Kctd16 (BTB/POZ domain-containing protein KCTD16) in Mus musculus

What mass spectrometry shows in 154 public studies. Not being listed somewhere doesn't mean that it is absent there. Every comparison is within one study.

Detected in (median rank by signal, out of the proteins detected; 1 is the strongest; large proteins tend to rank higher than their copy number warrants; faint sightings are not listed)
- kidney glomerulus; rank 780 of 8800 (1 study)
- frontal cortex; rank 650 of 5400 (2 studies, 590 to 700)
- dentate gyrus; rank 560 of 3800 (2 studies, 420 to 710)
- hippocampal neurons; rank 910 of 8000 (1 study)
- thalamus; rank 1100 of 8800 (1 study)
- cerebral cortex; rank 1100 of 4800 (14 studies, middle half 1000 to 1400)
- prefrontal cortex; rank 1200 of 5600 (4 studies, 660 to 1600)
- striatum; rank 1200 of 5100 (9 studies, middle half 940 to 1600)
- brain; rank 1300 of 5000 (42 studies, middle half 1100 to 2000)
- cultured hippocampal neurons; rank 1300 of 4400 (1 study)
- cortical GFP-negative cells; rank 1400 of 4700 (1 study)
- cortex; rank 1300 of 4200 (3 studies, 980 to 3700)
- hippocampus; rank 1500 of 4400 (38 studies, middle half 1300 to 1700)
- medial prefrontal cortex; rank 1100 of 2400 (1 study)
- cortico-hippocampal neurons; rank 1500 of 3800 (1 study)
- dentate gyrus granule cell layer; rank 1600 of 3700 (1 study)
- olfactory bulb; rank 1600 of 3600 (3 studies, 870 to 1900)
- midbrain; rank 1900 of 5100 (1 study)
- hippocampal CA pyramidal cell layer; rank 1600 of 3800 (1 study)
- motor cortex; rank 1200 of 2100 (1 study)
- quadriceps muscle; rank 1700 of 4000 (1 study)
- hypothalamus; rank 2200 of 6200 (4 studies, 1800 to 2400)
- retina; rank 2600 of 7300 (3 studies, 2300 to 2900)
- forebrain excitatory neurons; rank 2100 of 4700 (1 study)
- cortical neurons; rank 2300 of 4700 (3 studies, 1100 to 2700)
- kidney; rank 3300 of 9400 (2 studies, 1600 to 5100)
- mixed forebrain culture; rank 2100 of 3300 (1 study)
- nucleus accumbens; rank 2700 of 5400 (1 study)
- forebrain; rank 3400 of 7600 (1 study)
- testis; rank 3400 of 7200 (2 studies, 3200 to 3700)
- liver; rank 4400 of 11000 (1 study)
- bone marrow-derived macrophages; rank 3000 of 4900 (2 studies, 1200 to 4800)
- dorsal root ganglion; rank 4400 of 8800 (2 studies, 3800 to 4900)
- primary neurons; rank 4500 of 9200 (1 study)
- neural retina; rank 4100 of 6200 (2 studies, 3400 to 4700)

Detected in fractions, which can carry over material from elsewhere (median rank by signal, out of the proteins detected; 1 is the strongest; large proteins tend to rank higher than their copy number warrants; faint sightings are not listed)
- cerebral cortex, synaptoneurosomes; rank 640 of 8600 (1 study)
- cerebral cortex, synaptosomes; rank 600 of 6400 (2 studies, 580 to 620)
- brain, synaptoneurosomes; rank 540 of 4300 (1 study)
- brain, membranes; rank 640 of 3900 (3 studies, 580 to 1000)
- hippocampus, synaptosomes; rank 760 of 5000 (3 studies, 710 to 940)
- forebrain, integral membranes; rank 480 of 1900 (1 study)
- brain, extracellular vesicles; rank 750 of 3700 (1 study)
- striatum, synaptosomes; rank 1300 of 7800 (1 study)
- striatum synaptosomes, synaptosomes; rank 750 of 2500 (1 study)
- frontal cortex, synaptosomes; rank 820 of 2800 (1 study)
- cerebral cortex, cytosol; rank 1600 of 8200 (1 study)
- hippocampus, cytosol; rank 2000 of 7800 (1 study)

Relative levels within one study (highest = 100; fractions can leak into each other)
- brain 100, kidney 15, liver 12
- cerebral cortex 100, hippocampus 58, cerebellum 14
- brain 100, liver 23, kidney 18
- dorsal spinal cord 100, dorsal root ganglion 69, sciatic nerve 19
- frontal cortex 100, olfactory bulb 62, hippocampus 61, striatum 60, down to cerebellum 5

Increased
- 4 weeks vs 1 week of age — brain of C57BL/6J mice — 2.8x (n=9)

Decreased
- Myc knockout vs control — splenic follicular B cells from mice, sorted and activated in culture with anti-IgM and IL-4 for 24 h — quantified only in Control (n=3)
- activated vs naive — primary B cells from mouse lymph nodes — quantified only in Naive (n=3)
- LPS and IL-4 (24 h) vs naive — CD19+ B cells sorted from lymph nodes of adult C57BL/6 mice — quantified only in naive (n=3)
- type 2 diabetes (DMSO vehicle) vs healthy control — hippocampus of adult mice — 1.8x (n=4)
- Tmed6 knockdown vs control — mouse MIN6 pancreatic beta-cells — 2x (n=4)
- glutamatergic neuron-specific Fbxo7 knockout vs wild type — synaptic membrane fraction from striatum of mice — 1.8x (n=3)
- Mov10l1 conditional knockout vs littermate control — testes of adult mice — quantified only in Control (n=5)

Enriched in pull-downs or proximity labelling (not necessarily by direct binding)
- Camk2a-TurboID neuron pull-down vs no-TurboID control pull-down — streptavidin pull-downs from cortex of adult mice — 2.4x (n=3)
- anti-14-3-3θ pull-down vs rabbit IgG pull-down in Cre control mice — anti-14-3-3θ pull-downs from cortex of 3-month-old mice vs rabbit IgG control pull-downs from cortex of 3-month-old mice — quantified only in Cre control (n=12)

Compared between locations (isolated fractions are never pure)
- isolated brain endothelial cells vs full brain tissue — Mus musculus — 41x lower (n=4)
- cerebellum vs hippocampus, males — Mus musculus synaptic membranes — 5.7x lower (n=4)
- cerebellum vs frontal cortex — Mus musculus — 17x lower (n=8)
- GFP-positive interneurons vs GFP-negative cells, both sham — Mus musculus — 2.2x lower (n=6)
- kidney vs brain — Mus musculus — 6.7x lower (n=2)
- kidney vs brain — Mus musculus — 5.8x lower (n=2)
- Lgr5-high cells vs Lgr5-low cells — Mus musculus — 2.9x higher (n=12)
- liver vs brain — Mus musculus — 8.3x lower (n=2)
- liver vs brain — Mus musculus — 4.3x lower (n=2)

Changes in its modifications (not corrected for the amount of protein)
- S362 phosphorylation (Q5DTY9): pilocarpine-induced status epilepticus vs mock treatment, both 4 h after, diazepam given to both — hippocampus of adult male C57BL/6N mice — 1.6x lower (n=4)
- S372 phosphorylation (Q5DTY9): 1-NM-PP1 vs DMSO pretreatment, both with 4OHT induction — Erk1-knockout, Erk2-null mouse embryonic stem cells expressing analogue-sensitive Erk2 Q103A and inducible cRAF-ErT2 — 1.4x higher (n=3)
- S372 phosphorylation (Q5DTY9): pilocarpine-induced status epilepticus vs mock treatment, both 4 h after, diazepam given to both — hippocampus of adult male C57BL/6N mice — 1.4x lower (n=4)
- T340 phosphorylation (Q5DTY9): pilocarpine-induced status epilepticus vs mock treatment, both 4 h after, diazepam given to both — hippocampus of adult male C57BL/6N mice — 1.4x lower (n=4)